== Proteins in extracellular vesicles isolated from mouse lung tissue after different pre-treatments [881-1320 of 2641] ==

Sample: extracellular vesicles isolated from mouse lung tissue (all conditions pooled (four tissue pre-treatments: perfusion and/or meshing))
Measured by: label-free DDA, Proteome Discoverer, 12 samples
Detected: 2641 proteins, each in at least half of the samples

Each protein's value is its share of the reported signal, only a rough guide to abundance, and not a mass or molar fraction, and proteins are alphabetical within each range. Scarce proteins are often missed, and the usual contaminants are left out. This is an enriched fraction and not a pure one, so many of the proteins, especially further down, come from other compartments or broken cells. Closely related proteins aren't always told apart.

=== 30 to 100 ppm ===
Abcc3 ATP-binding cassette sub-family C member 3 [B2RX12]
Abcd3 ATP-binding cassette sub-family D member 3 [P55096]
Abhd16a Phosphatidylserine lipase ABHD16A [Q9Z1Q2]
Abi1 Abl interactor 1 [Q8CBW3]
Acaa1a 3-ketoacyl-CoA thiolase A, peroxisomal [Q921H8]
Acox1 Peroxisomal acyl-coenzyme A oxidase 1 [Q9R0H0]
Acox3 Peroxisomal acyl-coenzyme A oxidase 3 [Q9EPL9]
Acsl5 Long-chain-fatty-acid--CoA ligase 5 [Q8JZR0]
Adipoq Adiponectin [Q60994]
Agpat1 1-acyl-sn-glycerol-3-phosphate acyltransferase alpha [O35083]
Agpat2 1-acyl-sn-glycerol-3-phosphate acyltransferase beta [Q8K3K7]
Agr2 Anterior gradient protein 2 homolog [O88312]
Agr3 Anterior gradient protein 3 [Q8R3W7]
Ahcy Adenosylhomocysteinase [P50247]
Aifm2 Ferroptosis suppressor protein 1 [Q8BUE4]
Akap12 A-kinase anchor protein 12 [Q9WTQ5]
Alad Delta-aminolevulinic acid dehydratase [P10518]
Aldh9a1 4-trimethylaminobutyraldehyde dehydrogenase [Q9JLJ2]
Alg10b Dol-P-Glc:Glc(2)Man(9)GlcNAc(2)-PP-Dol alpha-1,2-glucosyltransferase [Q3UGP8]
Alg8 Dolichyl pyrophosphate Glc1Man9GlcNAc2 alpha-1,3-glucosyltransferase [Q6P8H8]
Alg9 Alpha-1,2-mannosyltransferase ALG9 [Q8VDI9]
Alox12 Polyunsaturated fatty acid lipoxygenase ALOX12 [P39655]
Alox5ap Arachidonate 5-lipoxygenase-activating protein [P30355]
Anxa9 Annexin A9 [Q9JHQ0]
Ap1m2 AP-1 complex subunit mu-2 [Q9WVP1]
Ap1s1 AP-1 complex subunit sigma-1A [P61967]
Ap2s1 AP-2 complex subunit sigma [P62743]
Apeh Acylamino-acid-releasing enzyme [Q8R146]
Aplp2 Amyloid beta precursor like protein 2 [Q06335]
Arl8a ADP-ribosylation factor-like protein 8A [Q8VEH3]
Arpc1a Actin-related protein 2/3 complex subunit 1A [Q9R0Q6]
Arpc1b Actin-related protein 2/3 complex subunit 1B [Q9WV32]
Arpc5 Actin-related protein 2/3 complex subunit 5 [Q9CPW4]
Arrdc1 Arrestin domain-containing protein 1 [Q99KN1]
Art4 Ecto-ADP-ribosyltransferase 4 [Q9CRA0]
Arxes2 Adipocyte-related X-chromosome expressed sequence 2 [C0HK80]
Atic Bifunctional purine biosynthesis protein ATIC [Q9CWJ9]
Atp5f1d ATP synthase F(1) complex subunit delta, mitochondrial [Q9D3D9]
Atp6v0a2 V-type proton ATPase 116 kDa subunit a 2 [P15920]
Atp9a Probable phospholipid-transporting ATPase IIA [O70228]
Atp9b Probable phospholipid-transporting ATPase IIB [P98195]
Atrn Attractin [Q9WU60]
Atrnl1 Attractin-like protein 1 [Q6A051]
B4galt1 Beta-1,4-galactosyltransferase 1 [P15535]
Bgn Biglycan [P28653]
Bin2 Bridging integrator 2 [D3Z6Q9]
Blmh Bleomycin hydrolase [Q8R016]
Bmper BMP-binding endothelial regulator protein [Q8CJ69]
Bpnt2 Golgi-resident adenosine 3',5'-bisphosphate 3'-phosphatase [Q80V26]
C1galt1 Glycoprotein-N-acetylgalactosamine 3-beta-galactosyltransferase 1 [Q9JJ06]
C1s1 Complement C1s-1 subcomponent [Q8CG14]
Ca1 Carbonic anhydrase 1 [P13634]
Ca2 Carbonic anhydrase 2 [P00920]
Cand1 Cullin-associated NEDD8-dissociated protein 1 [Q6ZQ38]
Capn1 Calpain-1 catalytic subunit [O35350]
Capn5 Calpain-5 [O08688]
Capza1 F-actin-capping protein subunit alpha-1 [P47753]
Carmil1 F-actin-uncapping protein LRRC16A [Q6EDY6]
Casd1 N-acetylneuraminate (7)9-O-acetyltransferase [Q7TN73]
Ccdc47 PAT complex subunit CCDC47 [Q9D024]
Cct2 T-complex protein 1 subunit beta [P80314]
Cct7 T-complex protein 1 subunit eta [P80313]
Cd163 Scavenger receptor cysteine-rich type 1 protein M130 [Q2VLH6]
Cd180 CD180 antigen [Q62192]
Cd48 CD48 antigen [P18181]
Cd68 Macrosialin [P31996]
Cd9 CD9 antigen [P40240]
Cers5 Ceramide synthase 5 [Q9D6K9]
Ces1c Carboxylesterase 1C [P23953]
Ces1e Carboxylesterase 1E [Q64176]
Chid1 Chitinase domain-containing protein 1 [Q922Q9]
Chmp4b Charged multivesicular body protein 4b [Q9D8B3]
Chp1 Calcineurin B homologous protein 1 [P61022]
Cisd1 CDGSH iron-sulfur domain-containing protein 1 [Q91WS0]
Cisd2 CDGSH iron-sulfur domain-containing protein 2 [Q9CQB5]
Ckb Creatine kinase B-type [Q04447]
Clic3 Chloride intracellular channel protein 3 [Q9D7P7]
Clptm1 Putative lipid scramblase CLPTM1 [Q8VBZ3]
Clu Clusterin [Q06890]
Col6a6 Collagen alpha-6(VI) chain [Q8C6K9]
Colgalt1 Procollagen galactosyltransferase 1 [Q8K297]
Coro1a Coronin-1A [O89053]
Coro1b Coronin-1B [Q9WUM3]
Cox5b Cytochrome c oxidase subunit 5B, mitochondrial [P19536]
Cox6b1 Cytochrome c oxidase subunit 6B1 [P56391]
Creld2 Protein disulfide isomerase Creld2 [Q9CYA0]
Csgalnact2 Chondroitin sulfate N-acetylgalactosaminyltransferase 2 [Q8C1F4]
Csnk2a1 Casein kinase II subunit alpha [Q60737]
Csnk2b Casein kinase II subunit beta [P67871]
Cstb Cystatin-B [Q62426]
Ctnnd1 Catenin delta-1 [P30999]
Ctsb Cathepsin B [P10605]
Ctsc Dipeptidyl peptidase 1 [P97821]
Ctsg Cathepsin G [P28293]
Cxcl15 C-X-C motif chemokine 15 [Q9WVL7]
Cxcr4 C-X-C chemokine receptor type 4 [P70658]
Cybb NADPH oxidase 2 [Q61093]
Cycs Cytochrome c, somatic [P62897]
Cyp1a1 Cytochrome P450 1A1 [P00184]
Cyria CYFIP-related Rac1 interactor A [Q8BHZ0]
Daam1 Disheveled-associated activator of morphogenesis 1 [Q8BPM0]
Dag1 Dystroglycan 1 [Q62165]
Daglb Diacylglycerol lipase-beta [Q91WC9]
Dbt Lipoamide acyltransferase component of branched-chain alpha-keto acid dehydrogenase complex, mitochondrial [P53395]
Ddah1 N(G),N(G)-dimethylarginine dimethylaminohydrolase 1 [Q9CWS0]
Dera Deoxyribose-phosphate aldolase [Q91YP3]
Des Desmin [P31001]
Dhcr7 7-dehydrocholesterol reductase [O88455]
Dhrs7 Dehydrogenase/reductase SDR family member 7 [Q9CXR1]
Dlat Dihydrolipoyllysine-residue acetyltransferase component of pyruvate dehydrogenase complex, mitochondrial [Q8BMF4]
Dlst Dihydrolipoyllysine-residue succinyltransferase component of 2-oxoglutarate dehydrogenase complex, mitochondrial [Q9D2G2]
Dnaja2 DnaJ homolog subfamily A member 2 [Q9QYJ0]
Dnajc16 DnaJ homolog subfamily C member 16 [Q80TN4]
Dnm1l Dynamin-1-like protein [Q8K1M6]
Dock7 Dedicator of cytokinesis protein 7 [Q8R1A4]
Dock9 Dedicator of cytokinesis protein 9 [Q8BIK4]
Dpagt1 UDP-N-acetylglucosamine--dolichyl-phosphate N-acetylglucosaminephosphotransferase [P42867]
Dpm3 Dolichol-phosphate mannosyltransferase subunit 3 [Q9D1Q4]
Dpysl3 Dihydropyrimidinase-related protein 3 [Q62188]
Egfem1 EGF-like and EMI domain-containing protein 1 [Q8C088]
Egfl7 Epidermal growth factor-like protein 7 [Q9QXT5]
Egfr Epidermal growth factor receptor [Q01279]
Eif3a Eukaryotic translation initiation factor 3 subunit A [P23116]
Eif3i Eukaryotic translation initiation factor 3 subunit I [Q9QZD9]
Eif4a1 Eukaryotic initiation factor 4A-I [P60843]
Eif5a Eukaryotic translation initiation factor 5A-1 [P63242]
Elovl1 Very long chain fatty acid elongase 1 [Q9JLJ5]
Emc10 ER membrane protein complex subunit 10 [Q3TAS6]
Emc7 Endoplasmic reticulum membrane protein complex subunit 7 [Q9EP72]
Enpp1 Ectonucleotide pyrophosphatase/phosphodiesterase family member 1 [P06802]
Enpp3 Ectonucleotide pyrophosphatase/phosphodiesterase family member 3 [Q6DYE8]
Entpd5 Ectonucleoside triphosphate diphosphohydrolase 5 [Q9WUZ9]
Eogt EGF domain-specific O-linked N-acetylglucosamine transferase [Q8BYW9]
Epb41 Protein 4.1 [P48193]
Epb41l5 Band 4.1-like protein 5 [Q8BGS1]
Eprs1 Bifunctional glutamate/proline--tRNA ligase [Q8CGC7]
Eps15 Epidermal growth factor receptor substrate 15 [P42567]
Epx Eosinophil peroxidase [P49290]
Erbin Erbin [Q80TH2]
Ergic2 Endoplasmic reticulum-Golgi intermediate compartment protein 2 [Q9CR89]
Ergic3 Endoplasmic reticulum-Golgi intermediate compartment protein 3 [Q9CQE7]
Erlec1 Endoplasmic reticulum lectin 1 [Q8VEH8]
Esyt1 Extended synaptotagmin-1 [Q3U7R1]
Esyt2 Extended synaptotagmin-2 [Q3TZZ7]
Ext2 Exostosin-2 [P70428]
Extl2 Exostosin-like 2 [Q9ES89]
F13b Coagulation factor XIII B chain [Q07968]
F3 Tissue factor [P20352]
Fabp3 Fatty acid-binding protein, heart [P11404]
Fabp5 Fatty acid-binding protein 5 [Q05816]
Fads3 Fatty acid desaturase 3 [Q9JJE7]
Fam234a Protein FAM234A [Q8C0Z1]
Farp1 FERM, ARHGEF and pleckstrin domain-containing protein 1 [F8VPU2]
Fbln1 Fibulin-1 [Q08879]
Fhod1 FH1/FH2 domain-containing protein 1 [Q6P9Q4]
Fkbp11 Peptidyl-prolyl cis-trans isomerase FKBP11 [Q9D1M7]
Fkbp4 Peptidyl-prolyl cis-trans isomerase FKBP4 [P30416]
Flnb Filamin-B [Q80X90]
Ftl1 Ferritin light chain 1 [P29391]
Fut11 GDP-fucose protein O-fucosyltransferase 4 [Q8BHC9]
Fzd7 Frizzled-7 [Q61090]
Galnt3 Polypeptide N-acetylgalactosaminyltransferase 3 [P70419]
Gapdh Glyceraldehyde-3-phosphate dehydrogenase [P16858]
Gc Vitamin D-binding protein [P21614]
Gca Grancalcin [Q8VC88]
Gdi1 Rab GDP dissociation inhibitor alpha [P50396]
Git1 ARF GTPase-activating protein GIT1 [Q68FF6]
Glipr2 Golgi-associated plant pathogenesis-related protein 1 [Q9CYL5]
Gnao1 Guanine nucleotide-binding protein G(o) subunit alpha [P18872]
Gng11 Guanine nucleotide-binding protein G(I)/G(S)/G(O) subunit gamma-11 [P61953]
Golim4 Golgi integral membrane protein 4 [Q8BXA1]
Gp1bb Platelet glycoprotein Ib beta chain [P56400]
Gpd2 Glycerol-3-phosphate dehydrogenase, mitochondrial [Q64521]
Gpr108 Protein GPR108 [Q91WD0]
Gpx1 Glutathione peroxidase 1 [P11352]
Gpx4 Phospholipid hydroperoxide glutathione peroxidase GPX4 [O70325]
Grb2 Growth factor receptor-bound protein 2 [Q60631]
Gsto1 Glutathione S-transferase omega-1 [O09131]
Gstp2 Glutathione S-transferase P 2 [P46425]
Gstt1 Glutathione S-transferase theta-1 [Q64471]
Gucy1a1 Guanylate cyclase soluble subunit alpha-1 [Q9ERL9]
H2-DMa Class II histocompatibility antigen, M alpha chain [P28078]
H2bu2 H2B.U histone 2 [Q9D2U9]
H3c2 Histone H3.2 [P84228]
Hacd2 Very-long-chain (3R)-3-hydroxyacyl-CoA dehydratase 2 [Q9D3B1]
Hadhb Trifunctional enzyme subunit beta, mitochondrial [Q99JY0]
Heatr5b HEAT repeat-containing protein 5B [Q8C547]
Hmgb1 High mobility group protein B1 [P63158]
Hras GTPase HRas [Q61411]
Hspa4 Heat shock 70 kDa protein 4 [Q61316]
Hspb1 Heat shock protein beta-1 [P14602]
Htatip2 Protein HTATIP2 [Q9Z2G9]
Igf1r Insulin-like growth factor 1 receptor [Q60751]
Ighg1 Ig gamma-1 chain C region, membrane-bound form [P01869]
Igkv12-41 Immunoglobulin kappa chain variable 12-41 [P01635]
Il18r1 Interleukin-18 receptor 1 [Q61098]
Il6st Interleukin-6 receptor subunit beta [Q00560]
Insr Insulin receptor [P15208]
Ist1 IST1 homolog [Q9CX00]
Itga4 Integrin alpha-4 [Q00651]
Itgb4 Integrin beta-4 [A2A863]
Itpr2 Inositol 1,4,5-trisphosphate-gated calcium channel ITPR2 [Q9Z329]
Jak1 Tyrosine-protein kinase JAK1 [P52332]
Kiaa0319l Dyslexia-associated protein KIAA0319-like protein [Q8K135]
Kit Mast/stem cell growth factor receptor Kit [P05532]
Kng1 Kininogen-1 [O08677]
Krt8 Keratin, type II cytoskeletal 8 [P11679]
Lama4 Laminin subunit alpha-4 [P97927]
Lclat1 Lysocardiolipin acyltransferase 1 [Q3UN02]
Ldhb L-lactate dehydrogenase B chain [P16125]
Ldlr Low-density lipoprotein receptor [P35951]
Lgals1 Galectin-1 [P16045]
Llgl2 LLGL scribble cell polarity complex component 2 [Q3TJ91]
Lmf1 Lipase maturation factor 1 [Q3U3R4]
Lpar1 Lysophosphatidic acid receptor 1 [P61793]
Lpgat1 Acyl-CoA:lysophosphatidylglycerol acyltransferase 1 [Q91YX5]
Ltbp1 Latent-transforming growth factor beta-binding protein 1 [Q8CG19]
Ltf Lactotransferrin [P08071]
Lxn Latexin [P70202]
Lyz1 Lysozyme C-1 [P17897]
Man1a2 Mannosyl-oligosaccharide 1,2-alpha-mannosidase IB [P39098]
Man2b1 Lysosomal alpha-mannosidase [O09159]
Maoa Amine oxidase [flavin-containing] A [Q64133]
Mapk1 Mitogen-activated protein kinase 1 [P63085]
Marveld1 MARVEL domain-containing protein 1 [Q7TQJ1]
Masp2 Mannan-binding lectin serine protease 2 [Q91WP0]
Mboat2 Membrane-bound glycerophospholipid O-acyltransferase 2 [Q8R3I2]
Mgat1 Alpha-1,3-mannosyl-glycoprotein 2-beta-N-acetylglucosaminyltransferase [P27808]
Mgat2 Alpha-1,6-mannosyl-glycoprotein 2-beta-N-acetylglucosaminyltransferase [Q921V5]
Mgat5 Alpha-1,6-mannosylglycoprotein 6-beta-N-acetylglucosaminyltransferase A [Q8R4G6]
Mia3 Transport and Golgi organization protein 1 homolog [Q8BI84]
Mpo Myeloperoxidase [P11247]
Mpp2 MAGUK p55 subfamily member 2 [Q9WV34]
Msmo1 Methylsterol monooxygenase 1 [Q9CRA4]
Mtarc2 Mitochondrial amidoxime reducing component 2 [Q922Q1]
Mtch1 Mitochondrial carrier homolog 1 [Q791T5]
Mtch2 Mitochondrial carrier homolog 2 [Q791V5]
Mttp Microsomal triglyceride transfer protein large subunit [O08601]
Muc13 Mucin-13 [P19467]
Muc4 Mucin-4 [Q8JZM8]
Mug1 Murinoglobulin-1 [P28665]
Myo5b Unconventional myosin-Vb [P21271]
Napa Alpha-soluble NSF attachment protein [Q9DB05]
Napg Gamma-soluble NSF attachment protein [Q9CWZ7]
Ncl Nucleolin [P09405]
Ncs1 Neuronal calcium sensor 1 [Q8BNY6]
Ndufs1 NADH-ubiquinone oxidoreductase 75 kDa subunit, mitochondrial [Q91VD9]
Nenf Neudesin [Q9CQ45]
Nid2 Nidogen-2 [O88322]
Nme3 Nucleoside diphosphate kinase 3 [Q9WV85]
Notch3 Neurogenic locus notch homolog protein 3 [Q61982]
Npr1 Atrial natriuretic peptide receptor 1 [P18293]
Npr2 Atrial natriuretic peptide receptor 2 [Q6VVW5]
Npr3 Atrial natriuretic peptide receptor 3 [P70180]
Nrp1 Neuropilin-1 [P97333]
Nsf Vesicle-fusing ATPase [P46460]
Nudc Nuclear migration protein nudC [O35685]
Numb Protein numb homolog [Q9QZS3]
Os9 Protein OS-9 [Q8K2C7]
P01631 Ig kappa chain V-II region 26-10
P10404 MLV-related proviral Env polyprotein
P2rx4 P2X purinoceptor 4 [Q9JJX6]
P4ha1 Prolyl 4-hydroxylase subunit alpha-1 [Q60715]
Pald1 Paladin [P70261]
Pard6b Partitioning defective 6 homolog beta [Q9JK83]
Pcca Propionyl-CoA carboxylase alpha chain, mitochondrial [Q91ZA3]
Pf4 Platelet factor 4 [Q9Z126]
Pgam1 Phosphoglycerate mutase 1 [Q9DBJ1]
Pgd 6-phosphogluconate dehydrogenase, decarboxylating [Q9DCD0]
Pgm1 Phosphoglucomutase-1 [Q9D0F9]
Phb1 Prohibitin 1 [P67778]
Phex Phosphate-regulating neutral endopeptidase PHEX [P70669]
Picalm Phosphatidylinositol-binding clathrin assembly protein [Q7M6Y3]
Pigb GPI alpha-1,2-mannosyltransferase 3 [Q9JJQ0]
Pik3r1 Phosphatidylinositol 3-kinase regulatory subunit alpha [P26450]
Pkd2 Polycystin-2 [O35245]
Plcb3 1-phosphatidylinositol 4,5-bisphosphate phosphodiesterase beta-3 [P51432]
Plod2 Procollagen-lysine,2-oxoglutarate 5-dioxygenase 2 [Q9R0B9]
Plscr1 Phospholipid scramblase 1 [Q9JJ00]
Plscr3 Phospholipid scramblase 3 [Q9JIZ9]
Pltp Phospholipid transfer protein [P55065]
Plxna4 Plexin-A4 [Q80UG2]
Plxnc1 Plexin-C1 [Q9QZC2]
Pm20d1 N-fatty-acyl-amino acid synthase/hydrolase PM20D1 [Q8C165]
Pofut1 GDP-fucose protein O-fucosyltransferase 1 [Q91ZW2]
Pofut2 GDP-fucose protein O-fucosyltransferase 2 [Q8VHI3]
Poglut1 Protein O-glucosyltransferase 1 [Q8BYB9]
Polr2b DNA-directed RNA polymerase II subunit RPB2 [Q8CFI7]
Polr2e DNA-directed RNA polymerases I, II, and III subunit RPABC1 [Q80UW8]
Ppp1cb Serine/threonine-protein phosphatase PP1-beta catalytic subunit [P62141]
Ppp2cb Serine/threonine-protein phosphatase 2A catalytic subunit beta isoform [P62715]
Ppp3ca Protein phosphatase 3 catalytic subunit alpha [P63328]
Prkar1a cAMP-dependent protein kinase type I-alpha regulatory subunit [Q9DBC7]
Prkar2a cAMP-dependent protein kinase type II-alpha regulatory subunit [P12367]
Prkca Protein kinase C alpha type [P20444]
Prpf8 Pre-mRNA-processing-splicing factor 8 [Q99PV0]
Prx Periaxin [O55103]
Psmb9 Proteasome subunit beta type-9 [P28076]
Psmd2 26S proteasome non-ATPase regulatory subunit 2 [Q8VDM4]
Psmd8 26S proteasome non-ATPase regulatory subunit 8 [Q9CX56]
Psme1 Proteasome activator complex subunit 1 [P97371]
Ptp4a1 Protein tyrosine phosphatase type IVA 1 [Q63739]
Ptprb Receptor-type tyrosine-protein phosphatase beta [B2RU80]
Ptpre Receptor-type tyrosine-protein phosphatase epsilon [P49446]
Ptprf Receptor-type tyrosine-protein phosphatase F [A2A8L5]
Ptprj Receptor-type tyrosine-protein phosphatase eta [Q64455]
Pxn Paxillin [Q8VI36]
Pygm Glycogen phosphorylase, muscle form [Q9WUB3]
Rab12 Ras-related protein Rab-12 [P35283]
Rab23 Ras-related protein Rab-23 [P35288]
Rab2a Ras-related protein Rab-2A [P53994]
Rab3d Ras-related protein Rab-3D [P35276]
Rab6a Ras-related protein Rab-6A [P35279]
Ran GTP-binding nuclear protein Ran [P62827]
Rasa3 Ras GTPase-activating protein 3 [Q60790]
Rbp1 Retinol-binding protein 1 [Q00915]
Rcn1 Reticulocalbin-1 [Q05186]
Rcn2 Reticulocalbin-2 [Q8BP92]
Rdh14 Retinol dehydrogenase 14 [Q9ERI6]
Reln Reelin [Q60841]
Rftn2 Raftlin-2 [Q8CHX7]
Rhob Rho-related GTP-binding protein RhoB [P62746]
Rnase4 Ribonuclease 4 [Q9JJH1]
Rnh1 Ribonuclease inhibitor [Q91VI7]
Rock1 Rho-associated protein kinase 1 [P70335]
Rp2 Protein XRP2 [Q9EPK2]
Rpl11 Large ribosomal subunit protein uL5 [Q9CXW4]
Rpl21 Large ribosomal subunit protein eL21 [O09167]
Rpl24 Large ribosomal subunit protein eL24 [Q8BP67]
Rpl26 Large ribosomal subunit protein uL24 [P61255]
Rpl27a Large ribosomal subunit protein uL15 [P14115]
Rpl36 Large ribosomal subunit protein eL36 [P47964]
Rps11 Small ribosomal subunit protein uS17 [P62281]
Rps13 Small ribosomal subunit protein uS15 [P62301]
Rps16 Small ribosomal subunit protein uS9 [P14131]
Rps17 Small ribosomal subunit protein eS17 [P63276]
Rps5 Small ribosomal subunit protein uS7 [P97461]
Rps8 Small ribosomal subunit protein eS8 [P62242]
Ruvbl1 RuvB-like 1 [P60122]
S100a11 Protein S100-A11 [P50543]
S100a9 Protein S100-A9 [P31725]
Saraf Store-operated calcium entry-associated regulatory factor [Q8R3Q0]
Sccpdh Saccharopine dehydrogenase-like oxidoreductase [Q8R127]
Scnn1a Epithelial sodium channel subunit alpha [Q61180]
Sdcbp Syntenin-1 [O08992]
Sdf2 Stromal cell-derived factor 2 [Q9DCT5]
Sec14l4 SEC14-like protein 4 [Q8R0F9]
Sema3e Semaphorin-3E [P70275]
Septin2 Septin-2 [P42208]
Serinc3 Serine incorporator 3 [Q9QZI9]
Serinc5 Serine incorporator 5 [Q8BHJ6]
Serpina1d Alpha-1-antitrypsin 1-4 [Q00897]
Serpinc1 Antithrombin-III [P32261]
Serpine2 Glia-derived nexin [Q07235]
Sgcb Beta-sarcoglycan [P82349]
Sigmar1 Sigma non-opioid intracellular receptor 1 [O55242]
Slc12a6 Solute carrier family 12 member 6 [Q924N4]
Slc16a1 Monocarboxylate transporter 1 [P53986]
Slc1a4 Neutral amino acid transporter A [O35874]
Slc1a5 Neutral amino acid transporter B(0) [P51912]
Slc25a4 ADP/ATP translocase 1 [P48962]
Slc29a1 Equilibrative nucleoside transporter 1 [Q9JIM1]
Slc30a1 Proton-coupled zinc antiporter SLC30A1 [Q60738]
Slc33a1 Acetyl-coenzyme A transporter 1 [Q99J27]
Slc39a8 Metal cation symporter ZIP8 [Q91W10]
Slc44a1 Choline transporter-like protein 1 [Q6X893]
Slc44a4 Choline transporter-like protein 4 [Q91VA1]
Slc67a1 Solute carrier family 22 member 18 [Q78KK3]
Slfn14 Protein SLFN14 [V9GXG1]
Snap23 Synaptosomal-associated protein 23 [O09044]
Spint2 Kunitz-type protease inhibitor 2 [Q9WU03]
Spock2 Testican-2 [Q9ER58]
Sppl2a Signal peptide peptidase-like 2A [Q9JJF9]
Srgap2 SLIT-ROBO Rho GTPase-activating protein 2 [Q91Z67]
Srpra Signal recognition particle receptor subunit alpha [Q9DBG7]
Stab1 Stabilin-1 [Q8R4Y4]
Sting1 Stimulator of interferon genes protein [Q3TBT3]
Stx11 Syntaxin-11 [Q9D3G5]
Stx3 Syntaxin-3 [Q64704]
Sun2 SUN domain-containing protein 2 [Q8BJS4]
Svep1 Sushi, von Willebrand factor type A, EGF and pentraxin domain-containing protein 1 [A2AVA0]
Syngr1 Synaptogyrin-1 [O55100]
Syvn1 E3 ubiquitin-protein ligase synoviolin [Q9DBY1]
Taldo1 Transaldolase [Q93092]
Tap2 Antigen peptide transporter 2 [P36371]
Tapbpl Tapasin-related protein [Q8VD31]
Tbc1d10a TBC1 domain family member 10A [P58802]
Tcp1 T-complex protein 1 subunit alpha [P11983]
Tgfbr2 TGF-beta receptor type-2 [Q62312]
Thbs1 Thrombospondin-1 [P35441]
Thy1 Thy-1 membrane glycoprotein [P01831]
Tjp1 Tight junction protein 1 [P39447]
Tjp2 Tight junction protein 2 [Q9Z0U1]
Tm2d3 TM2 domain-containing protein 3 [Q8BJ83]
Tmbim6 Bax inhibitor 1 [Q9D2C7]
Tmed1 Transmembrane emp24 domain-containing protein 1 [Q3V009]
Tmem106b Transmembrane protein 106B [Q80X71]
Tmem163 Transmembrane protein 163 [Q8C996]
Tmem176b Transmembrane protein 176B [Q9R1Q6]
Tmem220 Transmembrane protein 220 [Q8BP07]
Tmem245 Transmembrane protein 245 [B1AZA5]
Tmem260 Protein O-mannosyl-transferase TMEM260 [Q8BMD6]
Tmem41b Transmembrane protein 41B [Q8K1A5]
Tmem62 Transmembrane protein 62 [Q8BXJ9]
Tmem63a Mechanosensitive cation channel TMEM63A [Q91YT8]
Tmem63b Mechanosensitive cation channel TMEM63B [Q3TWI9]
Tmem9b Transmembrane protein 9B [Q9JJR8]
Tmx2 Thioredoxin-related transmembrane protein 2 [Q9D710]
Tns2 Tensin-2 [Q8CGB6]
Tns3 Tensin-3 [Q5SSZ5]
Tor1aip2 Torsin-1A-interacting protein 2 [Q8BYU6]
Tor1b Torsin-1B [Q9ER41]
Tor3a Torsin-3A [Q9ER38]
Tpi1 Triosephosphate isomerase [P17751]
Tpp1 Tripeptidyl-peptidase 1 [O89023]
Trappc3 Trafficking protein particle complex subunit 3 [O55013]
Trip10 Cdc42-interacting protein 4 [Q8CJ53]
Trpv2 Transient receptor potential cation channel subfamily V member 2 [Q9WTR1]
Tsg101 Tumor susceptibility gene 101 protein [Q61187]
Uba1 Ubiquitin-like modifier-activating enzyme 1 [Q02053]
Ube2n Ubiquitin-conjugating enzyme E2 N [P61089]
Ugt1a7 UDP-glucuronosyltransferase 1A7 [Q6ZQM8]
Uqcrfs1 Cytochrome b-c1 complex subunit Rieske, mitochondrial [Q9CR68]
Uqcrq Cytochrome b-c1 complex subunit 8 [Q9CQ69]
Vcam1 Vascular cell adhesion protein 1 [P29533]
Vcan Versican core protein [Q62059]
Vdac3 Non-selective voltage-gated ion channel VDAC3 [Q60931]
Vldlr Very low-density lipoprotein receptor [P98156]
Vps13c Intermembrane lipid transfer protein VPS13C [Q8BX70]
Vps25 Vacuolar protein-sorting-associated protein 25 [Q9CQ80]
Vps28 Vacuolar protein sorting-associated protein 28 homolog [Q9D1C8]
Vtn Vitronectin [P29788]
Vwa5a von Willebrand factor A domain-containing protein 5A [Q99KC8]
Wasf2 Actin-binding protein WASF2 [Q8BH43]
Washc4 WASH complex subunit 4 [Q3UMB9]
Wfdc2 WAP four-disulfide core domain protein 2 [Q9DAU7]
Xpo1 Exportin-1 [Q6P5F9]
Yes1 Tyrosine-protein kinase Yes [Q04736]
Yif1a Protein YIF1A [Q91XB7]
Yipf6 Protein YIPF6 [Q8BR70]